Proteome of untreated mouse brain endothelial bEnd.3 cells (rows 1–198 of 5553)

bEnd.3 is an immortalized mouse brain endothelial cell line, often used as an in vitro model of the cells lining brain capillaries that form the blood-brain barrier. Whole-cell lysates of cells kept for 24 h in plain culture medium, serving as controls in a glucocorticoid treatment experiment, were digested and analysed by label-free mass spectrometry.

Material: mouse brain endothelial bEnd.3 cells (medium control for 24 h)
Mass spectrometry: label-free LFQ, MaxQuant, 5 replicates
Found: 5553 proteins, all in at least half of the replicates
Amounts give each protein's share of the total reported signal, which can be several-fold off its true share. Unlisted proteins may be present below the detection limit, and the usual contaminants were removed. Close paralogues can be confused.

| Rank | Symbol | Protein id | Description | Share (%) |
| --- | --- | --- | --- | --- |
| 1 | Plec | Q9QXS1 | Plectin | 1.8 |
| 2 | Myh9 | Q8VDD5 | Myosin-9 | 1.3 |
| 3 | Flnb | Q80X90 | Filamin-B | 1.1 |
| 4 | Ahnak | E9Q616 | AHNAK nucleoprotein | 1 |
| 5 | Eef1a1 | P10126 | Elongation factor 1-alpha 1 | 0.97 |
| 6 | Flna | Q8BTM8 | Filamin-A | 0.72 |
| 7 | Anxa2 | P07356 | Annexin A2 | 0.7 |
| 8 | Hsp90ab1 | P11499 | Heat shock protein HSP 90-beta | 0.69 |
| 9 | Eef2 | P58252 | Elongation factor 2 | 0.68 |
| 10 | Actg1 | P63260 | Actin, cytoplasmic 2 | 0.68 |
| 11 | Actn4 | P57780 | Alpha-actinin-4 | 0.62 |
| 12 | Hspa8 | P63017 | Heat shock cognate 71 kDa protein | 0.59 |
| 13 | Pkm | P52480 | Pyruvate kinase PKM | 0.56 |
| 14 | Vim | P20152 | Vimentin | 0.56 |
| 15 | Dync1h1 | Q9JHU4 | Cytoplasmic dynein 1 heavy chain 1 | 0.54 |
| 16 | Sptan1 | A3KGU7 | Spectrin alpha chain, non-erythrocytic 1 | 0.53 |
| 17 | Msn | P26041 | Moesin | 0.51 |
| 18 | Pgk1 | P09411 | Phosphoglycerate kinase 1 | 0.5 |
| 19 | Tuba1b | P05213 | Tubulin alpha-1B chain | 0.5 |
| 20 | Tln1 | P26039 | Talin-1 | 0.49 |
| 21 | Pdia3 | P27773 | Protein disulfide-isomerase A3 | 0.49 |
| 22 | Aldoa | P05064 | Fructose-bisphosphate aldolase A | 0.46 |
| 23 | H4c1 | P62806 | Histone H4 | 0.45 |
| 24 | Sptbn1 | Q62261 | Spectrin beta chain, non-erythrocytic 1 | 0.43 |
| 25 | Vcp | Q01853 | Transitional endoplasmic reticulum ATPase | 0.43 |
| 26 | Vcl | Q64727 | Vinculin | 0.41 |
| 27 | Mdh2 | P08249 | Malate dehydrogenase, mitochondrial | 0.41 |
| 28 | Hspa5 | P20029 | Endoplasmic reticulum chaperone BiP | 0.41 |
| 29 | Hsp90b1 | P08113 | Endoplasmin | 0.4 |
| 30 | Cltc | Q68FD5 | Clathrin heavy chain 1 | 0.39 |
| 31 | Prdx1 | P35700 | Peroxiredoxin-1 | 0.38 |
| 32 | Lmna | P48678 | Prelamin-A/C | 0.37 |
| 33 | Ehd2 | Q8BH64 | EH domain-containing protein 2 | 0.34 |
| 34 | Ncl | P09405 | Nucleolin | 0.34 |
| 35 | Atp5f1b | P56480 | ATP synthase F(1) complex catalytic subunit beta, mitochondrial | 0.34 |
| 36 | Nme2 | Q01768 | Nucleoside diphosphate kinase B | 0.33 |
| 37 | Tubb4b/Tubb4a | P68372 | Tubulin beta-4B chain | 0.32 |
| 38 | Anxa5 | P48036 | Annexin A5 | 0.31 |
| 39 | Uba1 | Q02053 | Ubiquitin-like modifier-activating enzyme 1 | 0.3 |
| 40 | Flnc | Q8VHX6 | Filamin-C | 0.29 |
| 41 | Hspd1 | P63038 | 60 kDa heat shock protein, mitochondrial | 0.29 |
| 42 | Rtn4 | Q99P72 | Reticulon-4 | 0.29 |
| 43 | Myof | Q69ZN7 | Myoferlin | 0.28 |
| 44 | Anxa1 | P10107 | Annexin A1 | 0.28 |
| 45 | Atp5f1a | Q03265 | ATP synthase F(1) complex subunit alpha, mitochondrial | 0.28 |
| 46 | P4hb | P09103 | Protein disulfide-isomerase | 0.27 |
| 47 | Tpm3 | P21107 | Tropomyosin alpha-3 chain | 0.26 |
| 48 | Eef1g | Q9D8N0 | Elongation factor 1-gamma | 0.25 |
| 49 | Cfl1 | P18760 | Cofilin-1 | 0.25 |
| 50 | Npm1 | Q61937 | Nucleophosmin | 0.24 |
| 51 | Ywhaz | P63101 | 14-3-3 protein zeta/delta | 0.24 |
| 52 | Eif4a1 | P60843 | Eukaryotic initiation factor 4A-I | 0.24 |
| 53 | Ldha | P06151 | L-lactate dehydrogenase A chain | 0.24 |
| 54 | Ephx1 | Q9D379 | Epoxide hydrolase 1 | 0.23 |
| 55 | Cs | Q9CZU6 | Citrate synthase, mitochondrial | 0.23 |
| 56 | Hnrnpk | P61979 | Heterogeneous nuclear ribonucleoprotein K | 0.23 |
| 57 | Taldo1 | Q93092 | Transaldolase | 0.22 |
| 58 | Cavin1 | O54724 | Caveolae-associated protein 1 | 0.22 |
| 59 | Gapdh | P16858 | Glyceraldehyde-3-phosphate dehydrogenase | 0.22 |
| 60 | Ckap4 | Q8BMK4 | Cytoskeleton-associated protein 4 | 0.22 |
| 61 | Canx | P35564 | Calnexin | 0.21 |
| 62 | Tkt | P40142 | Transketolase | 0.21 |
| 63 | Ywhae | P62259 | 14-3-3 protein epsilon | 0.21 |
| 64 | Kpnb1 | P70168 | Importin subunit beta-1 | 0.21 |
| 65 | Hspa4 | Q61316 | Heat shock 70 kDa protein 4 | 0.21 |
| 66 | S100a4 | P07091 | Protein S100-A4 | 0.2 |
| 67 | Gsto1 | O09131 | Glutathione S-transferase omega-1 | 0.2 |
| 68 | Iqgap1 | Q9JKF1 | Ras GTPase-activating-like protein IQGAP1 | 0.2 |
| 69 | Anxa3 | O35639 | Annexin A3 | 0.2 |
| 70 | Cct2 | P80314 | T-complex protein 1 subunit beta | 0.2 |
| 71 | Hnrnpm | Q9D0E1 | Heterogeneous nuclear ribonucleoprotein M | 0.2 |
| 72 | Cct8 | P42932 | T-complex protein 1 subunit theta | 0.2 |
| 73 | Pfn1 | P62962 | Profilin-1 | 0.2 |
| 74 | Fasn | P19096 | Fatty acid synthase | 0.19 |
| 75 | Eno1 | P17182 | Alpha-enolase | 0.19 |
| 76 | Slc25a5 | P51881 | ADP/ATP translocase 2 | 0.19 |
| 77 | Rpl4 | Q9D8E6 | Large ribosomal subunit protein uL4 | 0.19 |
| 78 | Utrn | E9Q6R7 | Utrophin | 0.19 |
| 79 | Ppp2r1a | Q76MZ3 | Serine/threonine-protein phosphatase 2A 65 kDa regulatory subunit A alpha isoform | 0.19 |
| 80 | Hadha | Q8BMS1 | Trifunctional enzyme subunit alpha, mitochondrial | 0.19 |
| 81 | Cyb5r3 | Q9DCN2 | NADH-cytochrome b5 reductase 3 | 0.19 |
| 82 | Wdr1 | O88342 | WD repeat-containing protein 1 | 0.19 |
| 83 | Aco2 | Q99KI0 | Aconitate hydratase, mitochondrial | 0.18 |
| 84 | Gdi2 | Q61598 | Rab GDP dissociation inhibitor beta | 0.18 |
| 85 | Ppia | P17742 | Peptidyl-prolyl cis-trans isomerase A | 0.18 |
| 86 | Actn1 | Q7TPR4 | Alpha-actinin-1 | 0.18 |
| 87 | Rps3 | P62908 | Small ribosomal subunit protein uS3 | 0.18 |
| 88 | Calr | P14211 | Calreticulin | 0.18 |
| 89 | Rps3a | P97351 | Small ribosomal subunit protein eS1 | 0.17 |
| 90 | Cap1 | P40124 | Adenylyl cyclase-associated protein 1 | 0.17 |
| 91 | Hnrnpu | Q8VEK3 | Heterogeneous nuclear ribonucleoprotein U | 0.17 |
| 92 | Prdx2 | Q61171 | Peroxiredoxin-2 | 0.17 |
| 93 | Pgam1 | Q9DBJ1 | Phosphoglycerate mutase 1 | 0.17 |
| 94 | Macf1 | Q9QXZ0 | Microtubule-actin cross-linking factor 1, isoforms 1/2/3/4 | 0.16 |
| 95 | Rps2 | P25444 | Small ribosomal subunit protein uS5 | 0.16 |
| 96 | Prdx6 | O08709 | Peroxiredoxin-6 | 0.16 |
| 97 | Stip1 | Q60864 | Stress-induced-phosphoprotein 1 | 0.16 |
| 98 | H1-2 | P15864 | Histone H1.2 | 0.16 |
| 99 | Txn | P10639 | Thioredoxin | 0.16 |
| 100 | Rab1a | P62821 | Ras-related protein Rab-1A | 0.16 |
| 101 | Eef1d | P57776 | Elongation factor 1-delta | 0.16 |
| 102 | S100a6 | P14069 | Protein S100-A6 | 0.16 |
| 103 | Tcp1 | P11983 | T-complex protein 1 subunit alpha | 0.15 |
| 104 | Crip2 | Q9DCT8 | Cysteine-rich protein 2 | 0.15 |
| 105 | Rps4x | P62702 | Small ribosomal subunit protein eS4 | 0.15 |
| 106 | Hspa9 | P38647 | Stress-70 protein, mitochondrial | 0.15 |
| 107 | Hnrnpa2b1 | O88569 | Heterogeneous nuclear ribonucleoproteins A2/B1 | 0.15 |
| 108 | Tpm4 | Q6IRU2 | Tropomyosin alpha-4 chain | 0.15 |
| 109 | Pdia4 | P08003 | Protein disulfide-isomerase A4 | 0.15 |
| 110 | Hk1 | P17710 | Hexokinase-1 | 0.15 |
| 111 | Cand1 | Q6ZQ38 | Cullin-associated NEDD8-dissociated protein 1 | 0.15 |
| 112 | Ctnna1 | P26231 | Catenin alpha-1 | 0.15 |
| 113 | Actr3 | Q99JY9 | Actin-related protein 3 | 0.14 |
| 114 | Serpinh1 | P19324 | Serpin H1 | 0.14 |
| 115 | Rps13 | P62301 | Small ribosomal subunit protein uS15 | 0.14 |
| 116 | Arhgdia | Q99PT1 | Rho GDP-dissociation inhibitor 1 | 0.14 |
| 117 | Cct4 | P80315 | T-complex protein 1 subunit delta | 0.14 |
| 118 | Calu | O35887 | Calumenin | 0.14 |
| 119 | Got2 | P05202 | Aspartate aminotransferase, mitochondrial | 0.14 |
| 120 | Ahnak2 | Q3URZ6 | AHNAK nucleoprotein 2 | 0.14 |
| 121 | Cav1 | P49817 | Caveolin-1 | 0.14 |
| 122 | Aldh2 | P47738 | Aldehyde dehydrogenase, mitochondrial | 0.14 |
| 123 | Lcp1 | Q61233 | Plastin-2 | 0.14 |
| 124 | Tjp1 | B9EHJ3 | Zona occludens protein 1 | 0.13 |
| 125 | Nes | Q6P5H2 | Nestin | 0.13 |
| 126 | Rpl6 | P47911 | Large ribosomal subunit protein eL6 | 0.13 |
| 127 | Ehd4 | Q9EQP2 | EH domain-containing protein 4 | 0.13 |
| 128 | Rpl7 | P14148 | Large ribosomal subunit protein uL30 | 0.13 |
| 129 | Ywhag | P61982 | 14-3-3 protein gamma | 0.13 |
| 130 | Ganab | Q8BHN3 | Neutral alpha-glucosidase AB | 0.13 |
| 131 | Cct3 | P80318 | T-complex protein 1 subunit gamma | 0.13 |
| 132 | Glud1 | P26443 | Glutamate dehydrogenase 1, mitochondrial | 0.13 |
| 133 | Cald1 | Q8VCQ8 | Caldesmon 1 | 0.13 |
| 134 | Syncrip | Q7TMK9 | Heterogeneous nuclear ribonucleoprotein Q | 0.13 |
| 135 | Rps27a/Uba52/Ubb/… | P62983 | Ubiquitin-ribosomal protein eS31 fusion protein | 0.13 |
| 136 | Pdia6 | Q922R8 | Protein disulfide-isomerase A6 | 0.13 |
| 137 | Hsp90aa1 | P07901 | Heat shock protein HSP 90-alpha | 0.13 |
| 138 | Ran/Rasl2-9 | P62827 | GTP-binding nuclear protein Ran | 0.13 |
| 139 | Cct6a | P80317 | T-complex protein 1 subunit zeta | 0.12 |
| 140 | Ddx5 | Q61656 | Probable ATP-dependent RNA helicase DDX5 | 0.12 |
| 141 | Cct7 | P80313 | T-complex protein 1 subunit eta | 0.12 |
| 142 | Mybbp1a | Q7TPV4 | Myb-binding protein 1A | 0.12 |
| 143 | H1-5 | P43276 | Histone H1.5 | 0.12 |
| 144 | Dhx9 | O70133 | ATP-dependent RNA helicase A | 0.12 |
| 145 | Esd | Q9R0P3 | S-formylglutathione hydrolase | 0.12 |
| 146 | Calm3/Calm2/Calm1 | P0DP28 | Calmodulin-3 | 0.12 |
| 147 | Map4 | P27546 | Microtubule-associated protein 4 | 0.12 |
| 148 | Rpsa | P14206 | Small ribosomal subunit protein uS2 | 0.12 |
| 149 | Pa2g4 | P50580 | Proliferation-associated protein 2G4 | 0.12 |
| 150 | Dysf | Q9ESD7 | Dysferlin | 0.12 |
| 151 | Myh10 | Q61879 | Myosin-10 | 0.12 |
| 152 | Pdcd6ip | Q9WU78 | Programmed cell death 6-interacting protein | 0.12 |
| 153 | Eif5a/Eif5a2 | P63242 | Eukaryotic translation initiation factor 5A-1 | 0.12 |
| 154 | Rpl3 | P27659 | Large ribosomal subunit protein uL3 | 0.12 |
| 155 | Hnrnpa3 | Q8BG05 | Heterogeneous nuclear ribonucleoprotein A3 | 0.12 |
| 156 | Clic1 | Q9Z1Q5 | Chloride intracellular channel protein 1 | 0.12 |
| 157 | Anxa6 | P14824 | Annexin A6 | 0.12 |
| 158 | Pcbp1 | P60335 | Poly(rC)-binding protein 1 | 0.12 |
| 159 | Pls3 | Q99K51 | Plastin-3 | 0.12 |
| 160 | Akr1a1 | Q9JII6 | Aldo-keto reductase family 1 member A1 | 0.11 |
| 161 | Rab11b | P46638 | Ras-related protein Rab-11B | 0.11 |
| 162 | Hist1h2bp/H2bc12/H2bc4/… | Q8CGP2 | Histone H2B type 1-P | 0.11 |
| 163 | Rars1 | Q9D0I9 | Arginine--tRNA ligase, cytoplasmic | 0.11 |
| 164 | Rplp0 | P14869 | Large ribosomal subunit protein uL10 | 0.11 |
| 165 | Ddx39b | Q9Z1N5 | Spliceosome RNA helicase Ddx39b | 0.11 |
| 166 | Capg | P24452 | Macrophage-capping protein | 0.11 |
| 167 | Lasp1 | Q61792 | LIM and SH3 domain protein 1 | 0.11 |
| 168 | Rpl7a | P12970 | Large ribosomal subunit protein eL8 | 0.11 |
| 169 | Ddx3x/D1Pas1 | Q62167 | ATP-dependent RNA helicase DDX3X | 0.11 |
| 170 | Pabpc1 | P29341 | Polyadenylate-binding protein 1 | 0.11 |
| 171 | Nos3 | P70313 | Nitric oxide synthase 3 | 0.11 |
| 172 | Cct5 | P80316 | T-complex protein 1 subunit epsilon | 0.11 |
| 173 | Gpi | P06745 | Glucose-6-phosphate isomerase | 0.11 |
| 174 | Tpi1 | P17751 | Triosephosphate isomerase | 0.11 |
| 175 | Rpl10a | P53026 | Large ribosomal subunit protein uL1 | 0.11 |
| 176 | Myo1c | Q9WTI7 | Unconventional myosin-Ic | 0.11 |
| 177 | Sfpq | Q8VIJ6 | Splicing factor, proline- and glutamine-rich | 0.11 |
| 178 | Copa | Q8CIE6 | Coatomer subunit alpha | 0.11 |
| 179 | Fscn1 | Q61553 | Fascin | 0.11 |
| 180 | Nqo1 | Q64669 | NAD(P)H dehydrogenase [quinone] 1 | 0.11 |
| 181 | Hspa12b | Q9CZJ2 | Heat shock 70 kDa protein 12B | 0.11 |
| 182 | Lmnb1 | P14733 | Lamin-B1 | 0.1 |
| 183 | Prdx4 | O08807 | Peroxiredoxin-4 | 0.1 |
| 184 | Ctnnd1 | P30999 | Catenin delta-1 | 0.1 |
| 185 | Immt | Q8CAQ8 | MICOS complex subunit Mic60 | 0.1 |
| 186 | Rps7 | P62082 | Small ribosomal subunit protein eS7 | 0.1 |
| 187 | Myl6 | Q60605 | Myosin light polypeptide 6 | 0.1 |
| 188 | Tubb5 | P99024 | Tubulin beta-5 chain | 0.1 |
| 189 | Rps19 | Q9CZX8 | Small ribosomal subunit protein eS19 | 0.1 |
| 190 | Pcbp2 | Q61990 | Poly(rC)-binding protein 2 | 0.099 |
| 191 | Tagln2 | Q9WVA4 | Transgelin-2 | 0.099 |
| 192 | Rnf213 | E9Q555 | E3 ubiquitin-protein ligase RNF213 | 0.098 |
| 193 | Ptbp1 | P17225 | Polypyrimidine tract-binding protein 1 | 0.098 |
| 194 | Rps6 | P62754 | Small ribosomal subunit protein eS6 | 0.098 |
| 195 | Psmd2 | Q8VDM4 | 26S proteasome non-ATPase regulatory subunit 2 | 0.098 |
| 196 | Snd1 | Q78PY7 | Staphylococcal nuclease domain-containing protein 1 | 0.098 |
| 197 | Eprs1 | Q8CGC7 | Bifunctional glutamate/proline--tRNA ligase | 0.098 |
| 198 | Itgb1 | P09055 | Integrin beta-1 | 0.097 |

The most abundant proteins are cytoskeletal and adhesion scaffolds such as plectin, non-muscle myosin-9, filamins, AHNAK, vimentin and talin, alongside translation factors and chaperones. This is typical of adherent, spread cells in culture.